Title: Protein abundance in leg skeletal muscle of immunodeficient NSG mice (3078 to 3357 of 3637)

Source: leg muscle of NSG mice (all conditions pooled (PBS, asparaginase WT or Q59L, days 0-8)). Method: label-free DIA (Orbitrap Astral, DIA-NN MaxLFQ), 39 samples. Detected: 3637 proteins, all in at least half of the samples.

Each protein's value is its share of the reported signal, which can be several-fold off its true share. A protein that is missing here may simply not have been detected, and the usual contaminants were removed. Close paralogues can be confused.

Adprhl1 (Inactive ADP-ribosyltransferase ARH2): 7.1 ppm, found in 24 of 39; Atpaf2 (ATP synthase mitochondrial F1 complex assembly factor 2): 7 ppm, found in 37 of 39; Q9CRC3 (UPF0235 protein C15orf40 homolog): 7 ppm, found in 36 of 39; Fbln1 (Fibulin-1): 7 ppm, found in 23 of 39; Acp2 (Lysosomal acid phosphatase): 7 ppm, found in 32 of 39; Acss3 (Acyl-CoA synthetase short-chain family member 3, mitochondrial): 7 ppm, found in 30 of 39; Ube2a (Ubiquitin-conjugating enzyme E2 A): 7 ppm, found in 35 of 39; Lgals9 (Galectin-9): 7 ppm, found in 27 of 39; Mrpl23 (Large ribosomal subunit protein uL23m): 7 ppm, found in 30 of 39; Tbx15 (T-box transcription factor TBX15): 7 ppm, found in 22 of 39; Stx8 (Syntaxin-8): 7 ppm, found in 33 of 39; Ccdc51 (Mitochondrial potassium channel): 7 ppm, found in 32 of 39; Gigyf2 (GRB10-interacting GYF protein 2): 7 ppm, found in 29 of 39; Rprd1b (Regulation of nuclear pre-mRNA domain-containing protein 1B): 7 ppm, found in 36 of 39; Dnaja1 (DnaJ homolog subfamily A member 1): 7 ppm, found in 32 of 39; Mfap1a/Mfap1b (Microfibrillar-associated protein 1A): 7 ppm, found in 35 of 39; Nt5e (5'-nucleotidase): 6.9 ppm, found in 22 of 39; Stk3 (Serine/threonine-protein kinase 3): 6.9 ppm, found in 24 of 39; Ccdc47 (PAT complex subunit CCDC47): 6.9 ppm, found in 30 of 39; Carns1 (Carnosine synthase 1): 6.9 ppm, found in 35 of 39; Eif2b2 (Translation initiation factor eIF2B subunit beta): 6.9 ppm, found in 24 of 39; H2-Q9 (H-2 class I histocompatibility antigen, Q9 alpha chain): 6.9 ppm, found in 27 of 39; Scfd2 (Sec1 family domain-containing protein 2): 6.9 ppm, found in 32 of 39; Syngr1 (Synaptogyrin-1): 6.9 ppm, found in 29 of 39; Triap1 (TP53-regulated inhibitor of apoptosis 1): 6.8 ppm, found in 31 of 39; Naalad2 (N-acetylated-alpha-linked acidic dipeptidase 2): 6.8 ppm, found in 33 of 39; Tbc1d1 (TBC1 domain family member 1): 6.8 ppm, found in 31 of 39.
Chtop (Chromatin target of PRMT1 protein): 6.8 ppm, found in 36 of 39; Alpk2 (Alpha-protein kinase 2): 6.8 ppm, found in 31 of 39; Dnajc13 (DnaJ heat shock protein family (Hsp40) member C13): 6.8 ppm, found in 21 of 39; Gpat3 (Glycerol-3-phosphate acyltransferase 3): 6.8 ppm, found in 25 of 39; Plcl1 (Inactive phospholipase C-like protein 1): 6.8 ppm, found in 36 of 39; Hacl1 (2-hydroxyacyl-CoA lyase 1): 6.7 ppm, found in 26 of 39; Rsc1a1 (Regulatory solute carrier protein family 1 member 1): 6.7 ppm, found in 30 of 39; Stau1 (Double-stranded RNA-binding protein Staufen homolog 1): 6.7 ppm, found in 31 of 39; Naglu (Alpha-N-acetylglucosaminidase): 6.7 ppm, found in 27 of 39; H2-T3 (H-2 class I histocompatibility antigen, TLA(B) alpha chain): 6.7 ppm, found in 30 of 39; Lias (Lipoyl synthase, mitochondrial): 6.7 ppm, found in 23 of 39; Antkmt (Adenine nucleotide translocase lysine N-methyltransferase): 6.7 ppm, found in 24 of 39; Sec24c (SEC24 homolog C, COPII coat complex component): 6.6 ppm, found in 30 of 39; Amdhd2 (N-acetylglucosamine-6-phosphate deacetylase): 6.6 ppm, found in 30 of 39; Hip1 (Huntingtin-interacting protein 1): 6.6 ppm, found in 21 of 39; Znf326 (DBIRD complex subunit ZNF326): 6.6 ppm, found in 28 of 39; Ezr (Ezrin): 6.6 ppm, found in 24 of 39; Yif1b (Protein YIF1B): 6.6 ppm, found in 33 of 39; AI182371 (Expressed sequence AI182371): 6.6 ppm, found in 35 of 39; Jcad (Junctional cadherin 5-associated protein): 6.6 ppm, found in 29 of 39; Srrm1 (Serine/arginine repetitive matrix protein 1): 6.6 ppm, found in 32 of 39; Vldlr (Very low-density lipoprotein receptor): 6.6 ppm, found in 24 of 39; Actr10 (Actin-related protein 10): 6.5 ppm, found in 26 of 39; Rpl3 (Large ribosomal subunit protein uL3): 6.5 ppm, found in 24 of 39; Cln5 (Bis(monoacylglycero)phosphate synthase CLN5): 6.5 ppm, found in 29 of 39; Plcb4 (1-phosphatidylinositol 4,5-bisphosphate phosphodiesterase): 6.5 ppm, found in 32 of 39; Rptor (Regulatory-associated protein of mTOR): 6.5 ppm, found in 24 of 39.
Gale (UDP-glucose 4-epimerase): 6.5 ppm, found in 23 of 39; Grwd1 (Glutamate-rich WD repeat-containing protein 1): 6.5 ppm, found in 30 of 39; Fau (Ubiquitin-like FUBI-ribosomal protein eS30 fusion protein): 6.5 ppm, found in 21 of 39; Pgrmc1 (Membrane-associated progesterone receptor component 1): 6.5 ppm, found in 20 of 39; Ccdc9b (Coiled-coil domain-containing protein 9B): 6.5 ppm, found in 30 of 39; Pkn2 (Serine/threonine-protein kinase N2): 6.5 ppm, found in 22 of 39; Tbce (Tubulin-specific chaperone E): 6.5 ppm, found in 30 of 39; Tcof1 (Treacle protein): 6.5 ppm, found in 29 of 39; Enah (Protein enabled homolog): 6.5 ppm, found in 28 of 39; Sugp1 (SURP and G-patch domain-containing protein 1): 6.5 ppm, found in 23 of 39; Mterf2 (Transcription termination factor 2, mitochondrial): 6.5 ppm, found in 33 of 39; Rheb (GTP-binding protein Rheb): 6.4 ppm, found in 24 of 39; Tsc22d1 (TSC22 domain family protein 1): 6.4 ppm, found in 34 of 39; Smcr8 (Guanine nucleotide exchange protein SMCR8): 6.4 ppm, found in 21 of 39; Nbas (Neuroblastoma amplified sequence): 6.4 ppm, found in 26 of 39; Arhgef12 (Rho guanine nucleotide exchange factor 12): 6.4 ppm, found in 27 of 39; Aif1 (Allograft inflammatory factor 1): 6.3 ppm, found in 22 of 39; Mrpl20 (Large ribosomal subunit protein bL20m): 6.3 ppm, found in 33 of 39; Tbcel (Tubulin-specific chaperone cofactor E-like protein): 6.3 ppm, found in 27 of 39; Selenot (Thioredoxin reductase-like selenoprotein T): 6.3 ppm, found in 32 of 39; Myo18b (Myosin XVIIIb): 6.3 ppm, found in 29 of 39; Rnf213 (E3 ubiquitin-protein ligase RNF213): 6.3 ppm, found in 23 of 39; Safb2 (Scaffold attachment factor B2): 6.3 ppm, found in 27 of 39; Acsl4 (Long-chain-fatty-acid--CoA ligase 4): 6.3 ppm, found in 28 of 39; Add2 (Beta-adducin): 6.3 ppm, found in 27 of 39; Rpa3 (Replication protein A 14 kDa subunit): 6.3 ppm, found in 25 of 39; F10 (Coagulation factor X): 6.3 ppm, found in 20 of 39.
Arhgap1 (Rho GTPase-activating protein 1): 6.3 ppm, found in 24 of 39; Rdh13 (Retinol dehydrogenase 13): 6.3 ppm, found in 31 of 39; 9330159F19Rik (RIKEN cDNA 9330159F19 gene): 6.3 ppm, found in 33 of 39; Kif2a (Kinesin-like protein KIF2A): 6.3 ppm, found in 25 of 39; Naip1 (Baculoviral IAP repeat-containing protein 1a): 6.3 ppm, found in 26 of 39; Pgs1 (CDP-diacylglycerol--glycerol-3-phosphate 3-phosphatidyltransferase, mitochondrial): 6.2 ppm, found in 32 of 39; Klhl31 (Kelch-like protein 31): 6.2 ppm, found in 34 of 39; Tgm4 (Protein-glutamine gamma-glutamyltransferase 4): 6.2 ppm, found in 23 of 39; Csnk1e (Casein kinase I isoform epsilon): 6.2 ppm, found in 27 of 39; Tmem177 (Transmembrane protein 177): 6.2 ppm, found in 28 of 39; Celf1 (CUGBP Elav-like family member 1): 6.2 ppm, found in 28 of 39; Cenpv (Centromere protein V): 6.2 ppm, found in 30 of 39; Abcb10 (ATP-binding cassette sub-family B member 10, mitochondrial): 6.2 ppm, found in 27 of 39; Ccdc93 (Coiled-coil domain-containing protein 93): 6.2 ppm, found in 22 of 39; Irs1 (Insulin receptor substrate 1): 6.2 ppm, found in 31 of 39; Sec24a (Protein transport protein Sec24A): 6.2 ppm, found in 23 of 39; Tnpo1 (Transportin-1): 6.1 ppm, found in 29 of 39; Rrm1 (Ribonucleoside-diphosphate reductase large subunit): 6.1 ppm, found in 28 of 39; Gde1 (Glycerophosphodiester phosphodiesterase 1): 6.1 ppm, found in 26 of 39; Ccdc9 (Coiled-coil domain-containing protein 9): 6.1 ppm, found in 30 of 39; Zmpste24 (CAAX prenyl protease 1 homolog): 6.1 ppm, found in 30 of 39; Larp7 (La-related protein 7): 6.1 ppm, found in 27 of 39; Mrpl45 (Large ribosomal subunit protein mL45): 6.1 ppm, found in 29 of 39; Fgl2 (Fibroleukin): 6.1 ppm, found in 20 of 39; Ppp1r8 (Nuclear inhibitor of protein phosphatase 1): 6.1 ppm, found in 29 of 39; Taok1 (Serine/threonine-protein kinase TAO1): 6.1 ppm, found in 31 of 39; Enpep (Glutamyl aminopeptidase): 6.1 ppm, found in 22 of 39.
Ckap5 (Cytoskeleton-associated protein 5): 6.1 ppm, found in 29 of 39; Snx18 (Sorting nexin-18): 6 ppm, found in 22 of 39; Dnajc28 (DnaJ homolog subfamily C member 28): 6 ppm, found in 31 of 39; Ehhadh (Peroxisomal bifunctional enzyme): 6 ppm, found in 22 of 39; Akap13 (A-kinase anchor protein 13): 6 ppm, found in 29 of 39; Mrpl49 (Large ribosomal subunit protein mL49): 6 ppm, found in 22 of 39; Txlna (Alpha-taxilin): 6 ppm, found in 28 of 39; Ptbp2 (Polypyrimidine tract-binding protein 2): 6 ppm, found in 35 of 39; Cnot3 (CCR4-NOT transcription complex subunit 3): 6 ppm, found in 26 of 39; Selenom (Selenoprotein M): 6 ppm, found in 27 of 39; Rmnd1 (Required for meiotic nuclear division protein 1 homolog): 6 ppm, found in 29 of 39; Kcnma1 (Calcium-activated potassium channel subunit alpha-1): 5.9 ppm, found in 24 of 39; Rpa1 (Replication protein A 70 kDa DNA-binding subunit): 5.9 ppm, found in 27 of 39; Ppil3 (Peptidyl-prolyl cis-trans isomerase-like 3): 5.9 ppm, found in 26 of 39; Cdk5rap3 (CDK5 regulatory subunit-associated protein 3): 5.9 ppm, found in 25 of 39; Ablim3 (Actin-binding LIM protein 3): 5.9 ppm, found in 32 of 39; Nrbp1 (Nuclear receptor-binding protein): 5.9 ppm, found in 37 of 39; Chmp2a (Charged multivesicular body protein 2a): 5.9 ppm, found in 28 of 39; Ostn (Osteocrin): 5.9 ppm, found in 23 of 39; Ppm1g (Protein phosphatase 1G): 5.9 ppm, found in 24 of 39; Fip1l1 (Pre-mRNA 3'-end-processing factor FIP1): 5.9 ppm, found in 30 of 39; Tcea3 (Transcription elongation factor A protein 3): 5.9 ppm, found in 23 of 39; Retn (Resistin): 5.9 ppm, found in 22 of 39; Isyna1 (Inositol-3-phosphate synthase 1): 5.9 ppm, found in 23 of 39; Src (Proto-oncogene tyrosine-protein kinase Src): 5.9 ppm, found in 24 of 39; Siglec1 (Sialoadhesin): 5.9 ppm, found in 23 of 39; Mogs (Mannosyl-oligosaccharide glucosidase): 5.9 ppm, found in 24 of 39.
Fem1aa (Protein fem-1 homolog A-A): 5.8 ppm, found in 26 of 39; Usp2 (Ubiquitin carboxyl-terminal hydrolase 2): 5.8 ppm, found in 27 of 39; Mvk (Mevalonate kinase): 5.8 ppm, found in 25 of 39; Fggy (FGGY carbohydrate kinase domain-containing protein): 5.8 ppm, found in 25 of 39; Casp3 (Caspase-3): 5.8 ppm, found in 28 of 39; Lsm4 (U6 snRNA-associated Sm-like protein LSm4): 5.8 ppm, found in 25 of 39; Impact (Protein IMPACT): 5.8 ppm, found in 29 of 39; Psmb9 (Proteasome subunit beta type-9): 5.8 ppm, found in 28 of 39; Wdr37 (WD repeat-containing protein 37): 5.8 ppm, found in 23 of 39; Opa3 (Optic atrophy 3 protein homolog): 5.7 ppm, found in 21 of 39; Anapc13 (Anaphase-promoting complex subunit 13): 5.7 ppm, found in 24 of 39; Zer1 (Protein zer-1 homolog): 5.7 ppm, found in 32 of 39; Nolc1 (Nucleolar and coiled-body phosphoprotein 1): 5.7 ppm, found in 28 of 39; Fut8 (Alpha-(1,6)-fucosyltransferase): 5.7 ppm, found in 36 of 39; Mapre3 (Microtubule-associated protein RP/EB family member 3): 5.7 ppm, found in 25 of 39; Fam120c (Constitutive coactivator of PPAR-gamma-like protein 2): 5.7 ppm, found in 29 of 39; Stat3 (Signal transducer and activator of transcription 3): 5.7 ppm, found in 24 of 39; Cd44 (CD44 antigen): 5.6 ppm, found in 27 of 39; Vps45 (Vacuolar protein sorting-associated protein 45): 5.6 ppm, found in 30 of 39; Stat1 (Signal transducer and activator of transcription 1): 5.6 ppm, found in 27 of 39; Crtc1 (CREB-regulated transcription coactivator 1): 5.6 ppm, found in 26 of 39; Snca (Alpha-synuclein): 5.6 ppm; Atad2 (ATPase family AAA domain-containing protein 2): 5.6 ppm, found in 22 of 39; Rpp30 (Ribonuclease P protein subunit p30): 5.6 ppm, found in 25 of 39; Them4 (Acyl-coenzyme A thioesterase THEM4): 5.6 ppm, found in 25 of 39; Sf3b6 (Splicing factor 3B subunit 6): 5.6 ppm, found in 24 of 39; Borcs7 (BLOC-1-related complex subunit 7): 5.6 ppm, found in 26 of 39.
Gla (Alpha-galactosidase A): 5.6 ppm, found in 24 of 39; Mettl13 (eEF1A lysine and N-terminal methyltransferase): 5.6 ppm, found in 31 of 39; Top3b (DNA topoisomerase 3-beta-1): 5.5 ppm, found in 30 of 39; Mrps10 (Small ribosomal subunit protein uS10m): 5.5 ppm, found in 27 of 39; Pacs2 (Phosphofurin acidic cluster sorting protein 2): 5.5 ppm, found in 23 of 39; Icam2 (Intercellular adhesion molecule 2): 5.5 ppm, found in 20 of 39; Pofut2 (GDP-fucose protein O-fucosyltransferase 2): 5.5 ppm, found in 30 of 39; C1s1 (Complement C1s-1 subcomponent): 5.5 ppm, found in 26 of 39; Pds5b (Sister chromatid cohesion protein PDS5 homolog B): 5.5 ppm, found in 24 of 39; Hsd17b12 (Very-long-chain 3-oxoacyl-CoA reductase): 5.5 ppm, found in 20 of 39; Lcat (Phosphatidylcholine-sterol acyltransferase): 5.5 ppm, found in 26 of 39; Larp1b (La ribonucleoprotein 1B): 5.5 ppm, found in 26 of 39; Vps13a (Intermembrane lipid transfer protein VPS13A): 5.5 ppm, found in 23 of 39; Eefsec (Selenocysteine-specific elongation factor): 5.5 ppm, found in 36 of 39; Txnrd2 (Thioredoxin reductase 2, mitochondrial): 5.5 ppm, found in 28 of 39; Fbln2 (Fibulin-2): 5.4 ppm, found in 32 of 39; Parg (Poly(ADP-ribose) glycohydrolase): 5.4 ppm, found in 32 of 39; Ntmt1 (N-terminal Xaa-Pro-Lys N-methyltransferase 1): 5.4 ppm, found in 27 of 39; Mink1 (Misshapen-like kinase 1): 5.4 ppm, found in 25 of 39; Smndc1 (Survival of motor neuron-related-splicing factor 30): 5.4 ppm, found in 20 of 39; Znf512 (Zinc finger protein 512): 5.4 ppm, found in 24 of 39; Zc3h4 (Zinc finger CCCH domain-containing protein 4): 5.4 ppm, found in 29 of 39; Slc2a1 (Solute carrier family 2, facilitated glucose transporter member 1): 5.4 ppm, found in 30 of 39; Atxn10 (Ataxin-10): 5.4 ppm, found in 25 of 39; Sdhaf1 (Succinate dehydrogenase assembly factor 1, mitochondrial): 5.4 ppm, found in 30 of 39; Aldh3b2 (Aldehyde dehydrogenase family 3 member B2): 5.4 ppm, found in 20 of 39; Kif21a (Kinesin-like protein KIF21A): 5.4 ppm, found in 23 of 39.
Inpp1 (Inositol polyphosphate 1-phosphatase): 5.4 ppm, found in 33 of 39; Clasp1 (CLIP-associating protein 1): 5.4 ppm, found in 29 of 39; Purb (Transcriptional regulator protein Pur-beta): 5.4 ppm, found in 30 of 39; Slc30a9 (Proton-coupled zinc antiporter SLC30A9, mitochondrial): 5.4 ppm, found in 22 of 39; Ubxn6 (UBX domain-containing protein 6): 5.4 ppm, found in 27 of 39; Pdcd2 (Programmed cell death protein 2): 5.4 ppm, found in 27 of 39; Naa20 (N-alpha-acetyltransferase 20): 5.3 ppm, found in 25 of 39; Xpo7 (Exportin-7): 5.3 ppm, found in 23 of 39; Card19 (Caspase recruitment domain-containing protein 19): 5.3 ppm, found in 27 of 39; Susd2 (Sushi domain-containing protein 2): 5.3 ppm, found in 24 of 39; Gtpbp4 (GTP-binding protein 4): 5.3 ppm, found in 21 of 39; Sec63 (Translocation protein SEC63 homolog): 5.3 ppm, found in 21 of 39; Smarce1 (SWI/SNF-related matrix-associated actin-dependent regulator of chromatin subfamily E member 1): 5.3 ppm, found in 27 of 39; Vamp3 (Vesicle-associated membrane protein 3): 5.3 ppm, found in 25 of 39; Pi4ka (Phosphatidylinositol 4-kinase alpha): 5.3 ppm, found in 21 of 39; Ube2h (Ubiquitin-conjugating enzyme E2 H): 5.3 ppm, found in 27 of 39; Rrm2 (Ribonucleoside-diphosphate reductase subunit M2): 5.3 ppm, found in 30 of 39; Dctn6 (Dynactin subunit 6): 5.3 ppm, found in 26 of 39; Prkag3 (5'-AMP-activated protein kinase subunit gamma-3): 5.3 ppm, found in 38 of 39; Cbfb (Core-binding factor subunit beta): 5.2 ppm, found in 25 of 39; Ksr1 (Kinase suppressor of Ras 1): 5.2 ppm, found in 23 of 39; Efl1 (Elongation factor-like GTPase 1): 5.2 ppm, found in 24 of 39; Isy1 (Pre-mRNA-splicing factor ISY1 homolog): 5.2 ppm, found in 27 of 39; Tbcd (Tubulin-specific chaperone D): 5.2 ppm, found in 26 of 39; Bcas2 (Pre-mRNA-splicing factor SPF27): 5.2 ppm, found in 23 of 39; Cetn2 (Centrin-2): 5.2 ppm, found in 21 of 39; Herc4 (Probable E3 ubiquitin-protein ligase HERC4): 5.2 ppm, found in 26 of 39.
Os9 (Protein OS-9): 5.2 ppm, found in 20 of 39; Cpn1 (Carboxypeptidase N catalytic chain): 5.2 ppm, found in 24 of 39; Arhgap10 (Rho GTPase-activating protein 10): 5.2 ppm, found in 34 of 39; Serpina7 (Thyroxine-binding globulin): 5.2 ppm, found in 25 of 39; Cdc42ep4 (Cdc42 effector protein 4): 5.2 ppm, found in 24 of 39; Trim25 (E3 ubiquitin/ISG15 ligase TRIM25): 5.2 ppm, found in 32 of 39; Tars2 (Threonine--tRNA ligase, mitochondrial): 5.1 ppm, found in 24 of 39; Ubl4a (Ubiquitin-like protein 4A): 5.1 ppm, found in 28 of 39; Amot (Angiomotin): 5.1 ppm, found in 21 of 39; U2af1 (Splicing factor U2AF 35 kDa subunit): 5.1 ppm, found in 25 of 39; Gatd1 (Glutamine amidotransferase-like class 1 domain-containing protein 1): 5.1 ppm, found in 25 of 39; Cyfip1 (Cytoplasmic FMR1-interacting protein 1): 5.1 ppm, found in 24 of 39; Tra2a (Transformer-2 protein homolog alpha): 5.1 ppm, found in 34 of 39; Tbc1d4 (TBC1 domain family member 4): 5.1 ppm, found in 23 of 39; Snx15 (Sorting nexin-15): 5.1 ppm, found in 25 of 39; Rad21 (Double-strand-break repair protein rad21 homolog): 5.1 ppm, found in 24 of 39; Mrps35 (Small ribosomal subunit protein mS35): 5.1 ppm, found in 24 of 39; Use1 (Vesicle transport protein USE1): 5.1 ppm, found in 29 of 39; Polr2a (DNA-directed RNA polymerase II subunit RPB1): 5.1 ppm, found in 25 of 39; Psme2 (Proteasome activator complex subunit 2): 5.1 ppm, found in 27 of 39; Ppwd1 (Peptidylprolyl isomerase domain and WD repeat-containing protein 1): 5.1 ppm, found in 26 of 39; Arhgef10l (Rho guanine nucleotide exchange factor 10-like protein): 5.1 ppm, found in 28 of 39; Parva (Alpha-parvin): 5.1 ppm, found in 22 of 39; Prkaa1 (5'-AMP-activated protein kinase catalytic subunit alpha-1): 5.1 ppm, found in 24 of 39; Pcna (Proliferating cell nuclear antigen): 5 ppm, found in 27 of 39; Serpinb6b (NK13): 5 ppm, found in 29 of 39; Ppp1r9b (Neurabin-2): 5 ppm, found in 21 of 39.
Ngly1 (Peptide-N(4)-(N-acetyl-beta-glucosaminyl)asparagine amidase): 5 ppm, found in 26 of 39; Rgcc (Regulator of cell cycle RGCC): 5 ppm, found in 23 of 39; Lclat1 (Lysocardiolipin acyltransferase 1): 5 ppm, found in 24 of 39; Anxa8 (Annexin A8): 5 ppm, found in 25 of 39; Dhx29 (ATP-dependent RNA helicase DHX29): 5 ppm, found in 28 of 39; Fam151b (Protein FAM151B): 5 ppm, found in 23 of 39; Uckl1 (Uridine-cytidine kinase-like 1): 5 ppm, found in 27 of 39; Smpd1 (Sphingomyelin phosphodiesterase): 4.9 ppm, found in 32 of 39; Ppcdc (Phosphopantothenoylcysteine decarboxylase): 4.9 ppm, found in 32 of 39; Sts (Steryl-sulfatase): 4.9 ppm, found in 24 of 39; Map7d1 (MAP7 domain-containing protein 1): 4.9 ppm, found in 34 of 39; Galt (Galactose-1-phosphate uridylyltransferase): 4.9 ppm, found in 24 of 39; Clcn1 (Chloride channel protein 1): 4.9 ppm, found in 33 of 39; Guk1 (Guanylate kinase): 4.9 ppm, found in 27 of 39; Fbxo22 (F-box only protein 22): 4.9 ppm, found in 26 of 39; Gcn1 (Stalled ribosome sensor GCN1): 4.9 ppm, found in 24 of 39; Hectd3 (E3 ubiquitin-protein ligase HECTD3): 4.9 ppm, found in 30 of 39; Hgh1 (Protein HGH1 homolog): 4.9 ppm, found in 30 of 39; Tubb4a (Tubulin beta-4A chain): 4.9 ppm, found in 25 of 39; Ptgfrn (Prostaglandin F2 receptor negative regulator): 4.8 ppm, found in 23 of 39; Trafd1 (TRAF-type zinc finger domain-containing protein 1): 4.8 ppm, found in 21 of 39; Septin4 (Septin-4): 4.8 ppm, found in 22 of 39; F13b (Coagulation factor XIII B chain): 4.8 ppm, found in 20 of 39; Edc4 (Enhancer of mRNA-decapping protein 4): 4.8 ppm, found in 23 of 39; Stom (Stomatin): 4.8 ppm, found in 23 of 39; Mrps11 (Small ribosomal subunit protein uS11m): 4.8 ppm, found in 27 of 39; Rabgef1 (Rab5 GDP/GTP exchange factor): 4.8 ppm, found in 25 of 39.
Nup35 (Nucleoporin NUP35): 4.8 ppm, found in 34 of 39; Acbd6 (Acyl-CoA-binding domain-containing protein 6): 4.8 ppm, found in 30 of 39; Rbsn (Rabenosyn-5): 4.8 ppm, found in 21 of 39; Ylpm1 (YLP motif-containing protein 1): 4.8 ppm, found in 26 of 39; Maip1 (m-AAA protease-interacting protein 1, mitochondrial): 4.8 ppm, found in 23 of 39; Gpam (Glycerol-3-phosphate acyltransferase 1, mitochondrial): 4.7 ppm, found in 33 of 39; Sugp2 (SURP and G-patch domain-containing protein 2): 4.7 ppm, found in 26 of 39; Cox19 (Cytochrome c oxidase assembly protein COX19): 4.7 ppm, found in 25 of 39; Nfix (Nuclear factor 1 X-type): 4.7 ppm, found in 24 of 39; Smarca4 (SWI/SNF-related matrix-associated actin-dependent regulator of chromatin subfamily A member 4): 4.7 ppm, found in 20 of 39.